COLGALT1, Glycosyltransferase 25 domain containing 1 in Sus scrofa

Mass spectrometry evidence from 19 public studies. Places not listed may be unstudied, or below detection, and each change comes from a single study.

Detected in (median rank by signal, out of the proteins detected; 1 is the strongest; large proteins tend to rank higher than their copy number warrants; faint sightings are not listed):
- granulosa cells: rank 350 of 3700 (2 studies, 340 to 360)
- endometrium: rank 590 of 5100 (1 study)
- anterior pituitary cells: rank 720 of 6400 (1 study)
- oocytes: rank 380 of 1700 (1 study)
- IPEC-J2 cells (Sus scrofa with Salmonella enterica): rank 570 of 2100 (1 study)
- IPEC-J2 cells: rank 660 of 2000 (1 study)
- breast: rank 940 of 2200 (1 study)
- lung: rank 1300 of 4200 (2 studies, 1200 to 1400)
- pancreas: rank 1800 of 6000 (1 study)
- lung: rank 1300 of 2800 (2 studies, 310 to 2300)
- left atrium: rank 1800 of 5200 (1 study)
- duodenum: rank 1700 of 3500 (1 study)
- longissimus dorsi muscle: rank 2000 of 5100 (1 study)
- right atrium: rank 2100 of 5200 (1 study)
- lung lower lobe: rank 1600 of 3200 (1 study)
- lung upper lobe: rank 1600 of 2900 (1 study)
- left ventricle: rank 2100 of 5000 (1 study)
- artery: rank 1400 of 2100 (1 study)
- ileum: rank 1800 of 3300 (1 study)
- right ventricle: rank 2300 of 5000 (1 study)
- cecum: rank 2100 of 3500 (1 study)
- liver: rank 2700 of 5600 (1 study)
- distal colon: rank 2100 of 3200 (1 study)
- skeletal muscle: rank 2100 of 3000 (1 study)
- proximal colon: rank 2400 of 3500 (1 study)
- pituitary gland: rank 3700 of 6400 (1 study)

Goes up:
- skeletal muscle (tibialis cranialis) of 3.5-month-old pigs; Duchenne muscular dystrophy model (DMD exon 52 deletion) vs wild type: 2.1x (n=3)